## SWI/SNF-related matrix-associated actin-dependent regulator of chromatin subfamily D member 2 (Smarcd2), Mus musculus [Q99JR8]

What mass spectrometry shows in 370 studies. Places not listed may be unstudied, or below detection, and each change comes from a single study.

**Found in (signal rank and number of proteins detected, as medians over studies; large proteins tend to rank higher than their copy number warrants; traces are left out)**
• bone marrow inflammatory monocytes — rank 560 of 6700 (1 study)
• dentate gyrus granule cell layer — rank 480 of 3700 (1 study)
• bone marrow pro/pre-B cells — rank 710 of 4200 (1 study)
• spleen B cells — rank 860 of 5900 (2 studies, 810 to 900)
• blood progenitor cells — rank 1100 of 8300 (1 study)
• activated CD4+ T cells — rank 840 of 4600 (2 studies, 690 to 1000)
• T cells — rank 1000 of 6100 (3 studies, 450 to 1400)
• naive CD4+ T cells — rank 780 of 3500 (4 studies, 440 to 1100)
• activated B cells — rank 1200 of 7800 (2 studies, 1100 to 1300)
• AML cells — rank 1000 of 5600 (1 study)
• preMegE bone marrow progenitors — rank 890 of 4200 (1 study)
• preCFU-E bone marrow progenitors — rank 920 of 4400 (1 study)
• B cells — rank 1100 of 6000 (3 studies, 200 to 1300)
• lymph node T cells — rank 1200 of 7000 (1 study)
• CD4+ T cells — rank 1200 of 6600 (8 studies, middle half 620 to 1300)
• J774A.1 cells — rank 1100 of 5900 (1 study)
• hepatoma cells — rank 1400 of 8600 (1 study)
• marginal zone B cells — rank 1100 of 4900 (1 study)
• splenic marginal zone B cells — rank 1100 of 4900 (1 study)
• T-cell blasts — rank 1000 of 4100 (1 study)
• CD8+ T cells — rank 1300 of 6600 (13 studies, middle half 1100 to 1600)
• hematopoietic progenitor cells — rank 1300 of 6600 (1 study)
• leukemia stem cells — rank 1300 of 6100 (2 studies, 1100 to 1500)
• pancreatic epithelial cells — rank 1300 of 5400 (1 study)
• colon epithelium (Mus musculus with Citrobacter rodentium) — rank 1400 of 6300 (1 study)
• MutuDC cells — rank 1400 of 6400 (1 study)
• bone marrow monocytes — rank 1100 of 4100 (1 study)
• thymus — rank 1600 of 7900 (2 studies, 1400 to 1800)
• heart endothelial cells — rank 510 of 820 (1 study)
• naive CD8+ T cells — rank 1200 of 4700 (2 studies, 1200 to 1300)
• KP-1 cells — rank 1100 of 3600 (1 study)
• Hoxb8 progenitor cells — rank 1200 of 4800 (1 study)
• Hoxb8-FL cells — rank 930 of 2600 (1 study)
• blood basophils — rank 1100 of 3700 (1 study)
• cytotoxic T cells — rank 1500 of 6600 (5 studies, 1300 to 1600)
• spinal cord macrophages — rank 1700 of 8400 (1 study)
• cortical thymic epithelial cells — rank 1000 of 2900 (1 study)
• microglia — rank 1600 of 6100 (8 studies, middle half 1200 to 2500)
• Th2 cells — rank 1800 of 7200 (2 studies, 800 to 2700)
• lung endothelial cells — rank 620 of 900 (1 study)
• pre-B cells — rank 1100 of 3000 (2 studies, 830 to 1500)
• kidney glomerulus — rank 2000 of 8800 (1 study)
• bone marrow — rank 1400 of 4400 (4 studies, 870 to 2000)
• spleen — rank 1800 of 7500 (9 studies, middle half 1600 to 2000)
• spermatogonia — rank 1600 of 5900 (2 studies, 1500 to 1800)
• Ba/F3 cells — rank 1500 of 4900 (3 studies, 940 to 1800)
• CGR8 cells — rank 1700 of 6000 (1 study)
• bone marrow neutrophils — rank 1400 of 4000 (3 studies, 1300 to 1600)
• glomeruli — rank 2200 of 9700 (1 study)
• RAW264.7 cells — rank 1600 of 5100 (4 studies, 920 to 2100)
• dorsal root ganglion macrophages — rank 950 of 1900 (1 study)
• glomerular endothelial cells — rank 1400 of 4000 (1 study)
• lineage-negative bone marrow cells — rank 1400 of 4000 (1 study)
• B16-F10 cells — rank 1900 of 7400 (1 study)
• blastocyst — rank 1500 of 4400 (3 studies, 1100 to 2300)
• pancreatic cancer organoids — rank 1600 of 5100 (1 study)
• preosteoclasts — rank 1700 of 5600 (1 study)
• lung neutrophils — rank 1400 of 4000 (2 studies, 1000 to 1800)
• γδT17 cells — rank 1800 of 6100 (1 study)
• peritoneal mast cells — rank 1600 of 4700 (1 study)
• KPK cells — rank 1400 of 3700 (1 study)
• retinal progenitor cells — rank 1600 of 4700 (1 study)
• induced regulatory T cells — rank 1400 of 3800 (1 study)
• pancreatic cancer cells — rank 2000 of 7100 (1 study)
• liver-recruited macrophages — rank 1600 of 4600 (1 study)
• BMA3.1A7 cells — rank 1800 of 5500 (1 study)
• Hoxb8-derived neutrophils — rank 1500 of 3900 (1 study)
• hepatocytes — rank 2000 of 7100 (2 studies, 1500 to 2500)
• IMG microglial cells — rank 2100 of 7700 (2 studies, 1500 to 2800)
• Th17 cells — rank 1700 of 4600 (2 studies, 1600 to 1700)
• blood myeloid cells — rank 1900 of 6000 (1 study)
• macrophages — rank 1800 of 5500 (2 studies, 1600 to 2000)
• natural killer cells — rank 1700 of 4600 (2 studies, 1500 to 1900)
• immortalized bone marrow-derived macrophages — rank 1800 of 5100 (3 studies, 1600 to 2200)
• Hepa 1-6 cells — rank 2000 of 6100 (2 studies, 1400 to 2500)
• peritoneal exudate cells — rank 1700 of 4700 (1 study)
• intestinal epithelial cells — rank 2100 of 7300 (1 study)
• intestinal organoids — rank 1700 of 4600 (3 studies, 1400 to 3200)
• large intestine — rank 2200 of 7300 (1 study)
• visceral adipose tissue — rank 2400 of 8700 (1 study)
• mini-oocytes — rank 2000 of 6000 (1 study)
• splenic red pulp macrophages — rank 2100 of 6400 (1 study)
• bone marrow-derived macrophages — rank 2000 of 6100 (9 studies, middle half 1700 to 2500)
• mIMCD-3 cells — rank 1900 of 5100 (2 studies, 1700 to 2100)
• LSK hematopoietic stem and progenitor cells — rank 1000 of 1500 (1 study)
• cultured microglia — rank 2200 of 7000 (1 study)
• kidney medullary cells — rank 1800 of 4200 (1 study)
• gastric epithelial cells — rank 1800 of 4400 (1 study)
• mesangial cells — rank 1600 of 3500 (1 study)
• liver endothelial cells — rank 1700 of 4100 (1 study)
• alveolar type 2 cells — rank 1700 of 3700 (1 study)
• subcutaneous adipose tissue — rank 2600 of 8700 (1 study)
• LM3 cells — rank 2100 of 5800 (1 study)
• fibroblasts — rank 2200 of 6400 (2 studies, 2200 to 2300)
• proximal colon — rank 2200 of 5900 (1 study)
• ileum — rank 2200 of 6100 (1 study)
• distal colon — rank 2200 of 6000 (1 study)
• E0771 cells — rank 2200 of 6000 (1 study)
• LLC cells — rank 2100 of 5500 (1 study)
• BV-2 cells — rank 2200 of 6200 (3 studies, 1700 to 3200)
• liver sinusoidal endothelial cells — rank 2300 of 6500 (1 study)
• skin — rank 2100 of 5400 (2 studies, 1600 to 2600)
• glomerulus — rank 2100 of 5100 (4 studies, 1700 to 3900)
• activated splenocytes — rank 2100 of 5000 (1 study)
• ovary — rank 2400 of 6900 (2 studies, 2400 to 2500)
• paw skin — rank 2400 of 6900 (2 studies, 2300 to 2500)
• osteoclasts — rank 1700 of 3400 (1 study)
• Paneth cells (Mus musculus with Salmonella enterica) — rank 2000 of 4600 (1 study)
• neuroblastoma tumor — rank 2700 of 8200 (2 studies, 2300 to 3000)
• MEF cells — rank 2100 of 5100 (1 study)
• pancreatic islets — rank 2500 of 7200 (4 studies, 2300 to 2800)
• fetal liver HSPCs — rank 1800 of 3800 (1 study)
• bone marrow-derived dendritic cells — rank 1700 of 3200 (1 study)
• Paneth cells — rank 2000 of 4600 (1 study)
• lung adenocarcinoma cells — rank 2200 of 5500 (1 study)
• bEnd.3 cells — rank 2200 of 5300 (2 studies, 2100 to 2300)
• spermatocytes — rank 2500 of 7000 (1 study)
• gonadal adipose tissue — rank 2400 of 6400 (1 study)
• peritoneal macrophages — rank 2500 of 6800 (1 study)
• colon — rank 2400 of 6100 (6 studies, 1800 to 3500)
• posterior presomitic mesoderm — rank 2700 of 7400 (1 study)
• round spermatids — rank 2400 of 6100 (2 studies, 2200 to 2700)
• lung tumor — rank 2200 of 5000 (2 studies, 1800 to 2600)
• colon (Mus musculus with Citrobacter rodentium) — rank 2200 of 4700 (1 study)
• brown adipose tissue — rank 2800 of 7900 (1 study)
• ML-1 cells — rank 2700 of 7000 (1 study)
• forearm bone — rank 2500 of 6400 (1 study)
• cerebellum — rank 2500 of 6300 (4 studies, 2400 to 4300)
• MIN6 cells — rank 2400 of 5600 (2 studies, 1600 to 3200)
• anterior presomitic mesoderm — rank 2800 of 7500 (1 study)
• skin fibroblasts — rank 2400 of 5400 (1 study)
• tenocytes — rank 2500 of 6200 (1 study)
• small intestine epithelium — rank 2300 of 4900 (1 study)
• embryonic fibroblasts — rank 2700 of 6400 (19 studies, middle half 2200 to 2900)
• pluripotent stem cells — rank 2800 of 7000 (1 study)
• intestinal crypts — rank 2100 of 3800 (2 studies, 1600 to 2500)
• back skin — rank 2000 of 3600 (1 study)
• somites — rank 2900 of 7500 (1 study)
• immortalized macrophages — rank 2400 of 4900 (1 study)
• calvaria — rank 2300 of 4600 (1 study)
• Hoxb8-derived macrophages — rank 2500 of 5100 (2 studies, 2100 to 2800)
• colon epithelial cells — rank 2400 of 4700 (5 studies, 1900 to 2700)
• primary myoblasts — rank 2200 of 4100 (1 study)
• forepaw — rank 2000 of 3500 (1 study)
• neural retina — rank 2800 of 6200 (2 studies, 2700 to 2900)
• RAW264.7 cells (Mus musculus with Streptococcus suis) — rank 1900 of 2800 (1 study)
• NIH-3T3 cells — rank 2700 of 5700 (5 studies, 1600 to 3500)
• small intestine — rank 2800 of 6000 (2 studies, 1900 to 3600)
• femur — rank 2800 of 6200 (1 study)
• lung — rank 2900 of 6300 (13 studies, middle half 2300 to 3000)
• spleen T cells — rank 2100 of 3300 (1 study)
• subcutaneous white adipose tissue — rank 3000 of 7100 (2 studies, 2500 to 3600)
• embryonic stem cells — rank 2700 of 5700 (16 studies, middle half 2600 to 3000)
• pelvis — rank 2900 of 6100 (1 study)
• adipose tissue — rank 3000 of 6500 (1 study)
• B16 cells — rank 2800 of 5600 (1 study)
• cancer-associated fibroblasts — rank 2800 of 5500 (1 study)
• mast cells — rank 3100 of 6600 (1 study)
• heart left ventricle — rank 2700 of 5100 (1 study)
• epididymal white adipose tissue — rank 2800 of 5500 (4 studies, 2500 to 4600)
• cortical GFP-negative cells — rank 2400 of 3900 (2 studies, 2200 to 2700)
• pancreas — rank 3300 of 7400 (2 studies, 2700 to 4000)
• stomach — rank 3400 of 7700 (3 studies, 2200 to 3500)
• AML12 cells — rank 2500 of 4100 (3 studies, 2300 to 2700)
• small cell lung cancer cells — rank 3000 of 5700 (1 study)
• full-grown oocytes — rank 2600 of 4200 (1 study)
• Neuro-2a cells — rank 3500 of 7200 (2 studies, 3400 to 3500)
• embryo — rank 3000 of 5400 (2 studies, 2700 to 3400)
• kidney — rank 3400 of 6700 (10 studies, middle half 2800 to 3900)
• liver — rank 3300 of 6200 (33 studies, middle half 2600 to 3700)
• sublingual gland — rank 2600 of 3900 (1 study)
• tendon — rank 2500 of 3600 (1 study)
• sciatic nerve — rank 3500 of 7100 (2 studies, 3400 to 3700)
• retina — rank 3300 of 5900 (6 studies, 1600 to 4100)
• cecum — rank 2800 of 4200 (1 study)
• late 1-cell embryo — rank 3100 of 5200 (2 studies, 2700 to 3600)
• testis — rank 3700 of 7200 (5 studies, 1200 to 6200)
• intestine — rank 3800 of 7800 (2 studies, 3300 to 4400)
• podocytes — rank 3200 of 5500 (2 studies, 2100 to 4400)
• embryo head — rank 3800 of 7400 (1 study)
• gastruloids — rank 3100 of 5000 (1 study)
• C2C12 cells — rank 3400 of 6100 (2 studies, 3100 to 3800)
• muscle stem cells — rank 3400 of 5900 (2 studies, 3100 to 3800)
• forebrain excitatory neurons — rank 3200 of 4700 (1 study)
• thoracic aorta — rank 4200 of 7900 (1 study)
• head — rank 3600 of 5800 (1 study)
• hippocampus — rank 3900 of 6900 (4 studies, 3300 to 5800)
• gonadal white adipocytes — rank 4100 of 7600 (1 study)
• dorsal root ganglion — rank 4500 of 8800 (2 studies, 4400 to 4500)
• heart — rank 4300 of 6800 (2 studies, 4100 to 4400)
• brain — rank 4800 of 8600 (4 studies, 3700 to 6400)
• forebrain — rank 4600 of 7600 (1 study)
• N9 microglia — rank 4300 of 6300 (1 study)
• primary neurons — rank 6100 of 9200 (1 study)
• cortical neurons — rank 6000 of 8600 (1 study)

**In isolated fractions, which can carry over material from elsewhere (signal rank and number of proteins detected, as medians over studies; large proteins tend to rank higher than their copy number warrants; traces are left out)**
• embryonic fibroblasts, chromatin gradient fraction 2 — rank 84 of 1900 (1 study)
• liver, pericentric heterochromatin — rank 330 of 2100 (1 study)
• pancreas, soluble fraction — rank 680 of 4000 (1 study)
• C2C12 cells, nucleus — rank 830 of 5800 (1 study)
• pluripotent stem cells, chromatin — rank 930 of 5600 (1 study)
• early differentiated embryonic stem cells, chromatin — rank 880 of 4200 (1 study)
• bone marrow, cytoplasm — rank 1200 of 7300 (1 study)
• embryonic stem cells, nuclear extract — rank 900 of 3800 (1 study)
• embryonic stem cells, nucleus — rank 1300 of 6700 (1 study)
• embryonic stem cells, chromatin — rank 1400 of 6100 (2 studies, 1100 to 1600)
• bone marrow, membranes — rank 1700 of 8500 (1 study)
• epiblast stem cells, chromatin — rank 1200 of 4000 (1 study)
• brain endothelial cells, extracellular vesicles — rank 1400 of 4900 (1 study)
• liver, nuclear extract — rank 1700 of 6500 (1 study)
• lung, nuclear extract — rank 1900 of 7400 (1 study)
• kidney, nuclear extract — rank 2100 of 7200 (1 study)

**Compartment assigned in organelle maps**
• nucleus — RAW264.7 cells
• nuclear chromatin — E14TG2a cells
• chromatin — E14TG2a cells

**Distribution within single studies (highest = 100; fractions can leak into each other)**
• glomerular endothelial cells 100, mesangial cells 71, podocytes 43
• blastocyst 100, morula 81, 8-cell embryo 51, late 1-cell embryo 39, down to 4-cell embryo 31
• liver pericentric heterochromatin 100, liver nucleus 20, brain pericentric heterochromatin 17, brain nucleus 1
• microglia 100, cultured microglia 24, BV-2 cells 13
• cerebellum 100, hippocampus 60, cerebral cortex 34
• bone marrow 100, spleen 83, small intestine 54, liver 53, down to brain 29
• paw skin 100, dorsal root ganglion 42, sciatic nerve 33
• fractions of neural stem cells: nucleus 100, whole 13
• fractions of 4T1 cells: small extracellular vesicles 100, large extracellular vesicles 43, 2800 g pellet 41, blebbisomes 22

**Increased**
• mouse oocytes and preimplantation embryos | 8-cell embryo vs 4-cell embryo | 1.6x (n=3)
• whole aorta of Srf-floxed mice treated with tamoxifen | smooth muscle Srf knockout vs Cre-negative control | 1.6x (n=6)
• blastocysts from C57BL/6J female x PWK/PhJ male mice, cultured in vitro from 8-cell embryos vs full-grown oocytes of C57BL/6J female mice | blastocyst vs full-grown oocyte | quantified only in Blastocyst (n=2)
• decellularized extracellular matrix of colon from mice | DSS colitis day 80 vs healthy | 3.1x (n=5)
• EpCAM+ colonic epithelial cells sorted from distal colon of C57BL/6 mice | wild-type C. rodentium-attached cells (6 dpi) vs uninfected | 1.5x (n=3)
• EpCAM+ colonic epithelial cells sorted from distal colon of C57BL/6 mice | CRM12 C. rodentium-attached cells (6 dpi) vs uninfected | 1.5x (n=3)
• mouse embryonic fibroblasts and early iPSC colonies during reprogramming with Yamanaka factors | CYLD-deficient vs wild-type, day 3 of reprogramming | 1.5x (n=3)
• mouse embryonic fibroblasts and early iPSC colonies during reprogramming with Yamanaka factors | CYLD-deficient vs wild-type, day 4 of reprogramming | 1.7x (n=3)
• chromatin purified by SPACE from 46C mouse embryonic stem cells | 2i + LIF medium vs serum + LIF medium | 2.8x (n=2)
• mouse MH22a hepatoma cells | tirapazamine-resistant subline (kept in 5 µM tirapazamine) vs parental line | 1.3x (n=3)
• oocyte-like cells (mini-oocytes) induced in culture from mouse embryonic stem cells vs fully grown oocytes collected from ovaries of mice | 4F mini-oocytes (day 21) vs in vivo fully grown oocytes | 2.4x (n=3)
• oocyte-like cells (mini-oocytes) induced in culture from mouse embryonic stem cells vs fully grown oocytes collected from ovaries of mice | 8F mini-oocytes (day 21) vs in vivo fully grown oocytes | 2.1x (n=3)
• sorted male germ cells from mouse testis | early pachytene vs zygotene spermatocytes | 1.8x (n=3)

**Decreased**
• brain of C57BL/6J mice | 4 weeks vs 1 week of age | 1.5x (n=9)
• CD8+ T cells from wild-type mice | CD3/CD28 stimulation for 48 h vs not stimulated, Foxk1 knockout | 1.5x (n=4)
• mouse embryonic stem cells (E14TG2a) differentiated towards epiblast-like cells | 24 h of epiblast-like cell induction vs untreated | 1.5x (n=4)
• mouse E14Tg2a embryonic stem cells | serum/LIF steady state vs 2iL ground state | 1.5x (n=3)
• kidney of C57BL/6J mice | 4 weeks vs 1 week of age | 1.7x (n=10)
• liver of mice | advanced NASH (fibrotic) vs normal | 1.7x (n=8)
• cultured primary mouse mast cells | IgE and IL-4 vs untreated | 1.5x (n=4)

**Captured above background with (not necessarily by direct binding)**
• anti-GR ChIP pull-downs from mouse embryonic fibroblasts | anti-GR pull-down vs IgG pull-down, in wild-type cells | quantified only in wild-type GR (n=3)
• streptavidin pull-downs of EdU-labelled DNA-bound proteins from murine polyomavirus-infected C57 mouse embryonic fibroblasts | EdU pulse vs DMSO control, harvested immediately | 11x (n=5)
• streptavidin pull-downs of EdU-labelled DNA-bound proteins from murine polyomavirus-infected C57 mouse embryonic fibroblasts | EdU pulse-chase (2 h) vs DMSO control with 2 h chase | 4.6x (n=5)
• anti-NCAPH2 antibody (Bethyl A302-276A) pull-downs from mouse E14 embryonic stem cells | anti-NCAPH2 antibody pull-down vs rabbit IgG control | 130x (n=4)
• anti-FLAG pull-downs from nuclear lysates of mouse embryonic stem cells | Smarca5-FLAG pull-down vs untagged wild-type control pull-down | quantified only in Smarca5-FLAG (n=3)
• anti-GR chromatin pull-downs from liver of mice on a high-fat diet vs anti-IgG chromatin pull-downs from liver of mice on a high-fat diet | GR ChIP vs IgG ChIP, high-fat diet | quantified only in HF GR (n=3)
• Cplx4 peptide affinity purifications from detergent extracts of adult mouse retina | wild-type Cplx4 peptide pull-down vs SNARE-binding-deficient mutant Cplx4 peptide pull-down | 2.1x (n=6, technical repeats)

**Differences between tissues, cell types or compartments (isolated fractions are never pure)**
• Mus musculus | kidney vs brain | 1.6x higher (n=2)
• Mus musculus | liver vs brain | 1.6x higher (n=2)
• mouse neural stem cells | nucleus vs whole cell input | 7.3x higher (n=4)
• Mus musculus | podocytes vs endothelial cells | 2.4x lower (n=5)
• Mus musculus T-cell blasts | exosomes vs parental cell lysate | 1.5x higher (n=3)
• Mus musculus T-cell blasts | CD8+ vs CD4+ T-cell blast lysate | 1.5x lower (n=3)

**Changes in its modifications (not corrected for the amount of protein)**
• T217 phosphorylation (Q99JR8): mouse NIH3T3 cell clones stably expressing human Erk1 | day 3 vs day 1 after plating, Erk1 R84H | 2.9x lower (n=3)